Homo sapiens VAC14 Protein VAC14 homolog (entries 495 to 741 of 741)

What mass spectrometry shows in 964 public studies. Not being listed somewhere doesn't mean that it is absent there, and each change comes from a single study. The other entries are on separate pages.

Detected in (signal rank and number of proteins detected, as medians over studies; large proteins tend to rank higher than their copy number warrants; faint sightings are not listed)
- A549-ACE2 cells (Homo sapiens with Severe acute respiratory syndrome-related coronavirus) | no. 2900 of 5700 (1 study)
- pericytes (Homo sapiens with Human immunodeficiency virus 1 with Severe acute respiratory syndrome coronavirus 2) | no. 3100 of 6500 (1 study)
- OCI-AML5 cells | no. 3000 of 5900 (1 study)
- Caki-1 cells | no. 2200 of 3400 (1 study)
- placental villi | no. 2200 of 3200 (1 study)
- myotubes | no. 2700 of 4800 (1 study)
- ERα-CALUX cells | no. 2700 of 4700 (1 study)
- UM-UC-3 cells | no. 2800 of 5200 (1 study)
- metastatic pancreatic ductal adenocarcinoma tumor | no. 3300 of 7000 (1 study)
- nasal mucosa | no. 2500 of 4000 (1 study)
- astrocytes (Homo sapiens with Human immunodeficiency virus 1 with Severe acute respiratory syndrome coronavirus 2) | no. 2900 of 5600 (1 study)
- right atrium | no. 2800 of 5200 (2 studies, 2700 to 3000)
- right atrial appendage | no. 2500 of 3900 (1 study)
- pluripotent stem cells | no. 3000 of 5600 (1 study)
- neural stem cells | no. 3600 of 8400 (2 studies, 3500 to 3700)
- hematopoietic stem cells | no. 2300 of 3500 (1 study)
- iPSC-derived astrocytes | no. 3300 of 6800 (4 studies, 2000 to 3700)
- MUTZ-3 cells | no. 2600 of 4200 (1 study)
- KG-1 cells | no. 3100 of 6000 (1 study)
- intestinal organoid monolayers (Homo sapiens with microbial community) | no. 3200 of 6300 (1 study)
- EOL-1 cells | no. 3000 of 5900 (1 study)
- bronchial epithelial cells (Homo sapiens with Severe acute respiratory syndrome-related coronavirus) | no. 2900 of 5400 (1 study)
- CD4+CCR6+ T cells | no. 2800 of 5000 (1 study)
- N/TERT keratinocytes | no. 2700 of 4700 (1 study)
- low-grade serous ovarian carcinoma cell lines | no. 3000 of 5500 (1 study)
- trophectoderm-like cells | no. 3700 of 8600 (1 study)
- AMO-1 cells | no. 2900 of 5300 (1 study)
- subcutaneous adipose tissue | no. 2500 of 3900 (2 studies, 1200 to 3900)
- A549 cells (Homo sapiens with Human adenovirus C serotype 5) | no. 3000 of 5600 (1 study)
- urothelial tumor cells | no. 2500 of 3700 (1 study)
- PLB-985 cells | no. 3100 of 5900 (1 study)
- skeletal muscle | no. 2700 of 4400 (4 studies, 2200 to 3100)
- SK-N-BE(2) cells (Homo sapiens with Human alphaherpesvirus 3) | no. 3000 of 5600 (1 study)
- T cells | no. 2900 of 5100 (3 studies, 2200 to 2900)
- HMC3 cells | no. 3600 of 8100 (2 studies, 3000 to 4300)
- colorectal adenoma | no. 2900 of 5200 (2 studies, 2700 to 3200)
- MEG-01 cells | no. 3500 of 7300 (2 studies, 3200 to 3800)
- pericytes (Homo sapiens with Severe acute respiratory syndrome coronavirus 2) | no. 3300 of 6500 (1 study)
- Burkitt lymphoma tumor | no. 2800 of 4900 (1 study)
- UT-7 cells | no. 3100 of 5900 (1 study)
- HEL cells | no. 3000 of 5500 (1 study)
- LNCaP AI cells | no. 3400 of 6700 (1 study)
- luminal progenitor cells | no. 3200 of 5800 (1 study)
- SW480 cells | no. 3400 of 6900 (7 studies, 2100 to 3700)
- KGN cells | no. 2800 of 4600 (2 studies, 2300 to 3300)
- LM3 cells | no. 3000 of 5300 (1 study)
- femoral artery | no. 2500 of 3600 (1 study)
- Mono-Mac-6 cells | no. 3200 of 6000 (1 study)
- gastric cancer cell lines | no. 3600 of 7500 (1 study)
- T-REx-293 cells | no. 3500 of 7100 (2 studies, 2800 to 4200)
- proximal tubular epithelial cells | no. 3300 of 6400 (1 study)
- OCI-AML2 cells | no. 3000 of 5200 (2 studies, 2300 to 3700)
- QBI-293 cells | no. 3500 of 7000 (1 study)
- patient-derived glioblastoma cells | no. 2700 of 4100 (1 study)
- prostate cancer cells | no. 3800 of 8400 (2 studies, 3500 to 4200)
- naive pluripotent stem cells | no. 2800 of 4300 (1 study)
- MCF10A cells | no. 3500 of 6800 (6 studies, 2100 to 4600)
- Huh1 cells | no. 3200 of 5900 (2 studies, 2000 to 4400)
- ME-1 cells | no. 3200 of 5800 (1 study)
- intermediate monocytes | no. 2700 of 4100 (1 study)
- dental pulp stem cells | no. 2800 of 4400 (1 study)
- pancreatic cancer cells | no. 3600 of 7000 (2 studies, 2500 to 4700)
- RS4;11 cells | no. 3200 of 5800 (1 study)
- LPS141 cells | no. 3500 of 6600 (1 study)
- OVCAR-3 cells | no. 4000 of 8700 (2 studies, 3300 to 4600)
- MOLT-4 cells | no. 3200 of 5600 (2 studies, 3000 to 3400)
- AC16 cells (Homo sapiens with Severe acute respiratory syndrome coronavirus 2) | no. 2800 of 4400 (1 study)
- 451Lu cells | no. 2700 of 4000 (1 study)
- oral squamous cell carcinoma | no. 2900 of 4600 (1 study)
- head and neck squamous cell carcinoma tumor | no. 4100 of 9200 (1 study)
- choroid plexus organoids | no. 3400 of 6300 (1 study)
- gingival fibroblasts (Homo sapiens with Human alphaherpesvirus 1) | no. 3100 of 5200 (1 study)
- fibroblasts (Homo sapiens with Human betaherpesvirus 5) | no. 3600 of 6900 (1 study)
- bronchial epithelial cells | no. 3200 of 5500 (1 study)
- HEK293 Flp-In cells | no. 4000 of 8400 (1 study)
- SK-N-BE(2) cells | no. 3600 of 6600 (2 studies, 2900 to 4300)
- temporal artery | no. 2900 of 4200 (1 study)
- cultured adipocytes | no. 3400 of 6000 (1 study)
- SD-1 cells | no. 3300 of 5700 (1 study)
- ES-2 cells | no. 3100 of 4800 (1 study)
- VL-17A cells | no. 3500 of 6100 (1 study)
- SK-N-SH cells (Homo sapiens with Severe acute respiratory syndrome coronavirus 2) | no. 3000 of 4600 (1 study)
- PANC-1 cells | no. 3800 of 7200 (4 studies, 2100 to 4000)
- dermal lymphatic endothelial cells | no. 3100 of 4600 (1 study)
- ovarian carcinoma | no. 3000 of 4400 (1 study)
- blastocyst | no. 3400 of 5800 (1 study)
- urothelial cells (Homo sapiens with BK polyomavirus) | no. 3900 of 7500 (1 study)
- urothelial cells | no. 4000 of 7500 (1 study)
- MM6 cells | no. 3500 of 5900 (1 study)
- OVSAHO cells | no. 3300 of 5000 (1 study)
- KURAMOCHI cells | no. 3300 of 5100 (1 study)
- OV81.2 cells | no. 3900 of 7200 (1 study)
- CD4+ CAR-T cells | no. 3300 of 5100 (1 study)
- SIG-M5 cells | no. 3600 of 5800 (1 study)
- CaOV3 cells | no. 3400 of 5000 (1 study)
- PNT1A cells | no. 3500 of 5300 (1 study)
- SK-N-BE(2)-C cells | no. 3300 of 4700 (1 study)
- tumor pericytes | no. 3600 of 5600 (1 study)
- bronchial epithelial cells (Homo sapiens with Severe acute respiratory syndrome coronavirus 2) | no. 3600 of 5400 (1 study)
- Flp-In 293 cells | no. 4300 of 7700 (1 study)
- HCT-15 cells | no. 3600 of 5400 (1 study)
- IGROV1 cells | no. 3600 of 5200 (1 study)
- hESC-derived organoids | no. 4200 of 7200 (1 study)
- N/TERT-1 keratinocytes | no. 4200 of 6900 (1 study)
- renal proximal tubular epithelial cells | no. 4400 of 7500 (1 study)
- mammary xenograft tumor (Homo sapiens with Mus musculus) | no. 4600 of 8100 (1 study)
- lung adenocarcinoma cells | no. 4400 of 7100 (2 studies, 3700 to 5100)
- renal proximal tubular epithelial cells (Homo sapiens with BK polyomavirus) | no. 4600 of 7500 (1 study)
- CD8+ CAR-T cells | no. 4300 of 6400 (1 study)
- OV231 cells | no. 4900 of 7200 (1 study)

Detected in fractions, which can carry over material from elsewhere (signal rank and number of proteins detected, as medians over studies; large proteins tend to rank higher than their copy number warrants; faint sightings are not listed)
- retinal pigment epithelium, mitochondria-enriched fraction | no. 440 of 4100 (1 study)
- fetal cortex cerebroids, insoluble extracellular matrix fraction | no. 380 of 2500 (1 study)
- metastatic melanoma tissue, extracellular vesicles | no. 850 of 6000 (1 study)
- Huh7 cells, cytoplasm | no. 940 of 5700 (1 study)
- K562 cells, lysosomes | no. 800 of 3700 (1 study)
- iPSC-derived motor neurons, synaptosomes | no. 800 of 3300 (1 study)
- liver, microsomes | no. 930 of 3800 (1 study)
- angular gyrus, Sarkosyl-soluble fraction | no. 1000 of 4000 (1 study)
- iPSC-derived cortical neurons, insoluble fraction | no. 940 of 3200 (1 study)
- K562 cells, lysosomal insoluble fraction | no. 1000 of 3600 (1 study)
- brain white matter, myelin | no. 1200 of 4600 (1 study)
- spinal cord, synaptoneurosomes | no. 1300 of 5500 (1 study)
- A549 cells, late endosomes (Homo sapiens with Influenza A virus) | no. 1500 of 7200 (1 study)
- cerebral cortex, synaptoneurosomes | no. 1300 of 5400 (1 study)
- engineered vascular tissue, soluble extract | no. 1800 of 8100 (1 study)
- fibroblasts, organelles | no. 1600 of 6700 (1 study)
- fibroblasts, organelles (Homo sapiens with Murine respirovirus) | no. 1700 of 6700 (1 study)
- cerebral cortex, microvessels | no. 1600 of 6100 (1 study)
- engineered vascular tissue, ECM-enriched extract (guanidine) | no. 2000 of 7800 (1 study)

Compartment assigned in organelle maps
- nucleus (UniProt gives endosome membrane and microsome membrane) | U2OS cells, CFBE41o- cells

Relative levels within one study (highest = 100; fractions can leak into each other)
- pleura cancer cell lines 100, thyroid cancer cells 77, central nervous system cancer cell lines 53, kidney cancer cell lines 50, down to bone cancer cell lines 25
- HCC70 cells 100, HCC1937 cells 69, HCC1954 cells 65, MCF7 cells 65, down to SK-BR-3 cells 46
- BT-20 cells 100, T47D cells 72, SUM149PT cells 71, MCF7 cells 65, down to HCC1143 cells 52
- foreskin fibroblasts 100, embryoid bodies 60, induced pluripotent stem cells 41
- PL-21 cells 100, MM1 cells 92, ML-2 cells 91, HL-60 cells 87, down to OCI-AML2 cells 40
- G-361 cells 100, SK-MEL-1 cells 83, A375 cells 69, SH-4 cells 51, down to SK-MEL-3 cells 17
- TT cells 100, SU.86.86 cells 71, KYSE-270 cells 52, COR-L24 cells 44
- SK-MEL-2 cells 100, NCI-H1975 cells 97, SK-MEL-147 cells 85, NCI-H2030 cells 73, down to MCF7 cells 42
- AsPC-1 cells 100, MIA PaCa-2 cells 92, HPAC cells 86, PANC-1 cells 76, down to SW1990 cells 52
- NCI-H1975 cells culture medium 100, NCI-H1437 cells culture medium 39, NCI-H23 cells culture medium 30
- fractions of neural stem cells: cytosol 100, whole 80, nucleus 26

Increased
- 6 Gy irradiation (48 h) vs untreated, in PBRM1 knockout cells [human 1BR3-hTERT immortalized fibroblasts]: 1.3-fold (n=2)
- hESC-macrophage engraftment vs no macrophages, day 3 [engineered cardiac microtissues from human embryonic stem cell-derived cardiomyocytes and fibroblasts]: 2.3-fold (n=7)
- hESC-macrophage engraftment vs no macrophages, day 14 [engineered cardiac microtissues from human embryonic stem cell-derived cardiomyocytes and fibroblasts]: 1.7-fold (n=9)
- day 70 vs day 0 of differentiation [human cerebral organoids derived from stem cells]: 1.5-fold (n=4)
- day 120 vs day 0 of differentiation [human cerebral organoids derived from stem cells]: 1.6-fold (n=4)
- cortical organoids (IDMA medium) vs undifferentiated iPSCs [10-week cortical organoids differentiated from human induced pluripotent stem cells vs human induced pluripotent stem cells (UCLiOO017-A-1 line)]: 2.2-fold (n=3)
- cortical organoids (BrainPhys medium) vs undifferentiated iPSCs [10-week cortical organoids differentiated from human induced pluripotent stem cells vs human induced pluripotent stem cells (UCLiOO017-A-1 line)]: 1.7-fold (n=3)
- 14 days of differentiation (PBS) vs undifferentiated [human neural stem cells differentiated in culture for 14 days vs human neural stem cells in culture]: 1.7-fold (n=3)
- 60 days of differentiation vs undifferentiated stem cells [human neocortex-derived neuroepithelial stem cell cultures]: 1.7-fold (n=3)
- 90 days of differentiation vs undifferentiated stem cells [human neocortex-derived neuroepithelial stem cell cultures]: 2.6-fold (n=3)
- embryoid bodies vs iPSCs [embryoid bodies differentiated from human hi12 iPSCs vs human hi12 induced pluripotent stem cells]: 1.4-fold (n=3)
- embryoid body differentiation vs undifferentiated stem cells [embryoid bodies differentiated from human HS980 embryonic stem cells vs human HS980 embryonic stem cells]: 1.3-fold (n=3)
- IFNα2a vs untreated, in USP18 knockout [human HAP1 cells]: 1.6-fold (n=3)
- TGFB1 (10 ng/mL, 48 h) vs untreated [human HCCLM3 hepatocellular carcinoma cells]: 1.5-fold (n=3)
- TSPAN3 overexpression vs CD63 overexpression [extracellular vesicles from human HEK-293T cells]: 1.6-fold (n=3)
- 15 µM BI8626 (24 h) vs DMSO vehicle [human HEK293T cells]: quantified only in BI8626 (n=4)
- MG132 vs DMSO in cysteine-free medium [human HEK293T cells]: 2.6-fold (n=4)
- simvastatin (25 µM, 48 h) vs vehicle control [human HepG2 cells]: 2.1-fold (n=3, technical repeats)
- replicative senescent vs proliferative [NP-40-soluble fraction of human IMR90 lung fibroblasts]: 1.6-fold (n=4)
- replicative senescent vs proliferative, both ATP-supplemented [NP-40-soluble fraction of human IMR90 lung fibroblasts]: 1.5-fold (n=4)
- Ngn2-induced neurons (18 days) vs hiPSCs [human hiPSC-derived Ngn2-induced neurons vs human hiPSCs]: 2.1-fold (n=2)
- day 2 vs day 0 of neuronal differentiation [H9 human embryonic stem cells differentiating into induced neurons by NGN2 induction]: 1.3-fold (n=2)
- day 4 vs day 0 of neuronal differentiation [H9 human embryonic stem cells differentiating into induced neurons by NGN2 induction]: 1.4-fold (n=2)
- day 6 vs day 0 of neuronal differentiation [H9 human embryonic stem cells differentiating into induced neurons by NGN2 induction]: 1.4-fold (n=2)
- day 8 vs day 0 of neuronal differentiation [H9 human embryonic stem cells differentiating into induced neurons by NGN2 induction]: 1.7-fold (n=2); this study has 2 more such comparisons
- 9 days of differentiation vs undifferentiated iPSCs [human iPSC-derived NGN2-induced glial-free excitatory neurons (igNeurons) differentiated from iPSCs]: 1.7-fold (n=3)
- day 40 neurons vs undifferentiated iPSCs [human iPSC-derived NGN2-induced glial-free excitatory neurons (igNeurons) differentiated from iPSCs]: 1.7-fold (n=3)
- day 7 of neuronal induction vs undifferentiated iPSCs [human iPSC-derived cells carrying doxycycline-inducible NGN2, cultured feeder-free]: 2.3-fold (n=3)
- day 14 of neuronal induction vs undifferentiated iPSCs [human iPSC-derived cells carrying doxycycline-inducible NGN2, cultured feeder-free]: 2.6-fold (n=3)
- IFNγ plus LPS (48 h) vs untreated [macrophages differentiated from human induced pluripotent stem cells]: 1.6-fold (n=3)
- IFNγ plus LPS vs IL-4 (48 h) [macrophages differentiated from human induced pluripotent stem cells]: 1.8-fold (n=3)
- day 14 of neuronal differentiation vs undifferentiated iPSCs [human KOLF2.1J iPSCs differentiated into neurons in culture]: 1.8-fold (n=5)
- day 21 of neuronal differentiation vs undifferentiated iPSCs [human KOLF2.1J iPSCs differentiated into neurons in culture]: 1.9-fold (n=5)
- day 28 of neuronal differentiation vs undifferentiated iPSCs [human KOLF2.1J iPSCs differentiated into neurons in culture]: 1.7-fold (n=5)
- differentiation day 3 (72 h) vs proliferating myoblasts (day -1) [immortalized human KM155C25 skeletal muscle satellite cells]: 1.3-fold (n=3)
- differentiation day 4 (96 h) vs proliferating myoblasts (day -1) [immortalized human KM155C25 skeletal muscle satellite cells]: 1.4-fold (n=3)
- day 15 of differentiation vs day 0, wild type [human LUHMES cells differentiated towards neurons in culture]: 1.9-fold (n=3)
- M2 macrophages vs monocytes [monocyte-derived myeloid cells from healthy human blood donors vs monocytes from healthy human blood donors]: 2.2-fold (n=3)
- TGF-β1 (10 days) vs untreated [human MCF10A cells]: 1.4-fold (n=2)
- STARD7 shRNA knockdown vs control shRNA [human MCF7 breast cancer cells]: 1.7-fold (n=3)
- MDA-MB-231 triple-negative breast cancer cells vs non-tumorigenic MCF-10A cells [human MDA-MB-231 breast cancer cells vs human MCF-10A breast epithelial cells]: 2.1-fold (n=9)
- day 21 neural stem cells vs day 0 iPSCs [3D neural stem cell spheroids derived from human SBAD2 iPSCs by neural induction vs human SBAD2 induced pluripotent stem cells]: 1.7-fold (n=5)
- day 8 vs day 0 of neuronal induction, 2D culture [human ReNcell neural stem cells differentiated into neurons]: 1.6-fold (n=2)
- day 18 vs day 0 of neuronal induction, 2D culture [human ReNcell neural stem cells differentiated into neurons]: 1.7-fold (n=2)
- day 18 vs day 0 of neuronal induction, 3D culture [human ReNcell neural stem cells differentiated into neurons]: 2-fold (n=2)
- FLCN knockout vs FLCN wild-type [human RPTEC/TERT1 renal proximal tubular epithelial cells]: 5.4-fold (n=3)
- differentiated vs undifferentiated, wild type [human SH-SY5Y neuroblastoma cells]: 1.6-fold (n=3)
- differentiation for 10 days vs undifferentiated, wild type [human SH-SY5Y neuroblastoma cells]: 1.6-fold (n=3)
- 2 days after wounding vs 1 day after wounding [full-thickness skin biopsies from leg wounds of healthy older adults]: 1.6-fold (n=14)
- 7 days after wounding vs 1 day after wounding [full-thickness skin biopsies from leg wounds of healthy older adults]: 1.4-fold (n=14)
- abrocitinib 4 weeks vs before treatment, lesional skin [skin tape strips from adults with moderate-to-severe atopic dermatitis, abrocitinib arm]: 1.9-fold (n=11)
- SW620 vs SW480 cells [human SW620 colorectal adenocarcinoma cells vs human SW480 colorectal adenocarcinoma cells]: 2.2-fold (n=3)
- PMA-differentiated M0 macrophages vs undifferentiated THP-1 monocytes [PMA-differentiated human THP-1 macrophages vs human THP-1 cells]: 3.3-fold (n=3)
- TNF plus Smac mimetic plus IDN-6556 (7 h) vs untreated [culture supernatant of human U937 cells]: quantified only in necroptosis 7h (n=4)

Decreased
- EBV infection (2 days) vs uninfected [primary B cells isolated from human peripheral blood and cultured]: 1.3-fold (n=3)
- EBV infection (4 days) vs uninfected [primary B cells isolated from human peripheral blood and cultured]: 1.4-fold (n=3)
- EBV infection (7 days) vs uninfected [primary B cells isolated from human peripheral blood and cultured]: 1.4-fold (n=3)
- EBV infection (14 days) vs uninfected [primary B cells isolated from human peripheral blood and cultured]: 1.4-fold (n=3)
- CSC-enriched spheroids in serum-free 3D culture vs adherent parental cells in serum-containing medium [human HCT116 colorectal cancer cells]: 4.2-fold (n=3)
- iPSC 201B7 vs parental dermal fibroblasts [human induced pluripotent stem cells 201B7 vs human dermal fibroblasts HDF1388 in culture]: 1.8-fold (n=3)
- day 7 of differentiation vs day 0 iPSCs [human Ff-I01 iPSCs differentiated into hepatocyte-like cells in 2D culture]: 1.6-fold (n=3)
- day 11 of differentiation vs day 0 iPSCs [human Ff-I01 iPSCs differentiated into hepatocyte-like cells in 2D culture]: 1.5-fold (n=3)
- day 13 of differentiation vs day 0 iPSCs [human Ff-I01 iPSCs differentiated into hepatocyte-like cells in 2D culture]: 1.7-fold (n=3)
- day 17 of differentiation vs day 0 iPSCs [human Ff-I01 iPSCs differentiated into hepatocyte-like cells in 2D culture]: 2.5-fold (n=2)
- day 21 of differentiation vs day 0 iPSCs [human Ff-I01 iPSCs differentiated into hepatocyte-like cells in 2D culture]: 1.8-fold (n=3)
- CL1-5 cell line vs CL1-0 cell line [membrane proteins from human lung adenocarcinoma cell lines]: 1.7-fold (n=3)
- interferon gamma (M1 polarisation) vs M-CSF-only control [surface proteins of human monocyte-derived macrophages differentiated in culture from CD14+ blood monocytes]: 2.5-fold (n=2)
- interleukin-4 (M2a polarisation) vs M-CSF-only control [surface proteins of human monocyte-derived macrophages differentiated in culture from CD14+ blood monocytes]: 2-fold (n=2)
- acinar cell carcinoma vs normal [formalin-fixed paraffin-embedded pancreas tissue from people]: 2-fold (n=9)
- pancreatoblastoma vs normal [formalin-fixed paraffin-embedded pancreas tissue from people]: 1.8-fold (n=9)
- 48 h after enzymatic dissociation vs undissociated monolayer [human induced pluripotent stem cell-derived retinal pigment epithelium monolayers]: 1.4-fold (n=3)
- palbociclib alone (enlarged) vs palbociclib plus Torin1 for 6 days [human RPE1 cells arrested in G1 with palbociclib]: 1.6-fold (n=3)
- periprosthetic joint infection vs non-infectious arthroplasty failure [sonicate fluid from arthroplasty components removed at revision surgery from people]: 3-fold (n=24)
- oxaliplatin vs untreated, both with OGT knockdown [human SW620 colorectal cancer cells]: 2.1-fold (n=3)

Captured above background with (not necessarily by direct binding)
- wild-type envelope pull-down vs control pull-down [anti-FLAG pull-downs from human HaCaT keratinocytes expressing FLAG-tagged dengue virus envelope protein]: 3.6-fold (n=3)
- E273T envelope pull-down vs control pull-down [anti-FLAG pull-downs from human HaCaT keratinocytes expressing FLAG-tagged dengue virus envelope protein]: 5.8-fold (n=3)
- wild-type Sec61b pull-down vs control pull-down [Sec61b pull-downs from human HEK293 cells]: 4-fold (n=2)
- wild-type Sec61b pull-down with ER stress-inducing drug vs control pull-down [Sec61b pull-downs from human HEK293 cells]: 3.6-fold (n=2)
- GFP-NRBP1 pull-down vs wild-type cells (no GFP), untreated [anti-GFP pull-downs from human HEK293 cells]: 2.5-fold (n=5, technical repeats)
- TurboID-TMEM192 vs cytosolic TurboID-NES, both after starvation and replenishment [streptavidin pull-downs of biotinylated proteins from human Flp-In T-REx 293 cells expressing TurboID fusions]: 10-fold (n=3)
- miniTurbo-CSNK1G1 (30 min biotin) vs miniTurbo-V5 alone (60 min biotin) [streptavidin pull-downs from human HEK293T cells]: quantified only in CK1γ1 bait (n=3)
- lysosomal APEX2 (LAMP1) vs cytosolic APEX2 (NES) [streptavidin pull-downs of APEX2-biotinylated proteins from human HEK293T cells]: 2.9-fold (n=3)
- anti-GFP vs anti-IgG pull-down, cells expressing GFP-SPP [immunoprecipitates from human HEK293T cells]: quantified only in anti-GFP, GFP-SPP (n=3)
- anti-GFP vs anti-IgG pull-down, cells expressing mRFP-Q74 and GFP [immunoprecipitates from human HEK293T cells]: quantified only in anti-GFP, Q74+GFP (n=3)
- CDK5RAP2 pull-down vs no-antibody control [centrosome-bait immunoprecipitates from iPSC-derived human neurons (day 40)]: quantified only in CDK5RAP2 (n=4)
- EV RNA-tagged pull-down vs control, 3 h co-incubation [RNA-binding protein pull-downs from human Jurkat T cells co-incubated with EVs from RBE cells]: 4.1-fold (n=3)
- Flag-UBL3 pull-down vs Flag-UBL3 C113/114A mutant pull-down [anti-FLAG pull-downs from human MDA-MB-231 cells]: quantified only in Flag-UBL3 (n=3)
- BirA-KINDLIN3 vs wild type, both with biotin [streptavidin pull-downs from human NB4 promyelocytic leukemia cells differentiated with ATRA for 7 days]: quantified only in BirA-KINDLIN3 + biotin (n=3)
- SLAP-Flag pull-down vs control pull-down [anti-Flag pull-downs from human SW620 colorectal cancer cells]: 3.7-fold (n=3)

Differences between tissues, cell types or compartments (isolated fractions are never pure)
- late vs early endosomes, infected without amphotericin B [Homo sapiens A549 cells]: 3.6-fold higher (n=3)
- primary adipocytes vs stromal vascular fraction [Homo sapiens]: 1.7-fold higher (n=7)
- immune-enriched vs tumor-enriched cellular neighborhood [archival FFPE triple-negative breast cancer tissue, laser-microdissected cellular neighborhoods]: 2.2-fold higher (n=4)
- nucleus vs cytosol, resting cells [Homo sapiens CD4+ T cells]: 3.2-fold lower (n=3)
- membrane/organelle fraction vs cytosol, resting cells [Homo sapiens CD4+ T cells]: 2.3-fold lower (n=3)
- fibroblasts vs iPSCs [Homo sapiens]: 2.4-fold higher (n=3)
- foreskin fibroblasts vs HS980 embryonic stem cells [Homo sapiens]: 1.4-fold higher (n=3)
- nuclear vs cytoplasmic fraction, mock-infected [Homo sapiens foreskin fibroblasts]: 6.2-fold lower (n=3)
- HepG2 cells vs PH5CH hepatocytes [Homo sapiens]: 1.6-fold higher (n=3)
- neurites vs somata, wild-type ZNF804A [Homo sapiens iPSC-derived cortical neurons]: 1.5-fold higher (n=5)
- nucleus vs whole cell input [human neural stem cells]: 3.1-fold lower (n=4)
- nucleus vs cytosol [human neural stem cells]: 3.9-fold lower (n=4)

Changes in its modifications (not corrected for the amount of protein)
- S509 phosphorylation (Q08AM6): 10% serum (10 min) vs untreated [human DLD-1 cells]: 10-fold lower (n=4)
- S509 phosphorylation (Q08AM6): 8 days vs 0 min of differentiation [human pluripotent stem cells differentiating into cerebral organoids]: 1.4-fold lower (n=4)
- S517 phosphorylation (Q08AM6): 10% serum (10 min) vs untreated [human HaCaT cells]: 3.9-fold lower (n=4)
- S517 phosphorylation (Q08AM6): 10% serum (10 min) vs untreated [human ML-1 cells]: 1.8-fold lower (n=4)
- T11 phosphorylation (Q08AM6): 10% serum (10 min) vs untreated [human HepG2 cells]: 4.4-fold lower (n=4)